**RPSA Small ribosomal subunit protein uS2 in Gallus gallus**

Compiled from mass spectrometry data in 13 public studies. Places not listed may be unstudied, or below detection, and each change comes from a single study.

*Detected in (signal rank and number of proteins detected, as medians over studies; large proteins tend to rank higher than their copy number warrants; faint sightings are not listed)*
midbrain [rank 27 of 5800 (1 study)]
DT40 cells [rank 63 of 5100 (2 studies, 31 to 95)]
brain [rank 98 of 6300 (1 study)]
DF-1 cells [rank 70 of 2800 (1 study)]
upper beak epithelium [rank 59 of 1500 (1 study)]
DF-1 cells (Gallus gallus with Infectious bursal disease virus) [rank 87 of 2900 (1 study)]
skeletal muscle [rank 53 of 1000 (1 study)]
egg tooth [rank 62 of 1400 (1 study)]
liver [rank 120 of 3300 (2 studies, 72 to 170)]
embryonic fibroblasts [rank 300 of 2300 (1 study)]
breast muscle [rank 290 of 840 (2 studies, 260 to 330)]
bursa of Fabricius (Gallus gallus with Reticuloendotheliosis virus) [rank 1000 of 5600 (1 study)]

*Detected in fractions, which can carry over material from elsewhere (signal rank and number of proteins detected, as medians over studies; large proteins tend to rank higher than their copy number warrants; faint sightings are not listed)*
pectoralis major muscle, sarcoplasmic reticulum [rank 310 of 1700 (1 study)]
DT40 cells, chromatin [rank 590 of 4200 (1 study)]